**Glycerophosphodiester phosphodiesterase, cytoplasmic (ugpQ), Escherichia coli**

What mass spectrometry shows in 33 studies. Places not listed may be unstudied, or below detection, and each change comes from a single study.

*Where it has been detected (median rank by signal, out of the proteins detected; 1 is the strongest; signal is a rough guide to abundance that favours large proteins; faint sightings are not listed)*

- cultured cells — rank 1100 of 2100 (25 studies, middle half 850 to 1400)
- cultured cells (Escherichia coli with Escherichia virus T7) — rank 1300 of 2700 (1 study)
- biofilm — rank 1200 of 2100 (2 studies, 1100 to 1300)
- cultured cells (Escherichia coli with Escherichia phage hildybeyeler) — rank 1500 of 2400 (1 study)

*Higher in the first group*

- aerobic vs anaerobic growth, wild type, in Escherichia coli K-12 MG1655 cells grown in MOPS glucose minimal medium: 1.8-fold (n=3)
- 5x rnpA49 amplification vs rnpA49 parent, both at 30 C, in Escherichia coli K-12 MG1655 cultures: 1.3-fold (n=2)

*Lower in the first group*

- pta mutant vs wild type, in Escherichia coli cells: 1.6-fold (n=3)
- editing-deficient IleRS vs wild-type IleRS, both with clpB deletion and valine added, in Escherichia coli K-12 cells: 1.8-fold (n=4)
- valine added vs no addition, editing-deficient IleRS with clpB deletion, in Escherichia coli K-12 cells: 1.5-fold (n=4)
- norvaline added vs no addition, editing-deficient IleRS, in Escherichia coli K-12 cells: 1.6-fold (n=4)
- hfq deletion vs wild type, in Escherichia coli K-12 MG1655 cells grown in Gutnick minimal medium and nitrogen-starved for 24 h: 1.6-fold (n=3)

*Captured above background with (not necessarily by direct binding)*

- RpoB-SPA pull-down vs untagged K12 mock pull-down, in anti-FLAG pull-downs from Escherichia coli K12 lysate with TEV elution: 5.7-fold (n=3, technical repeats)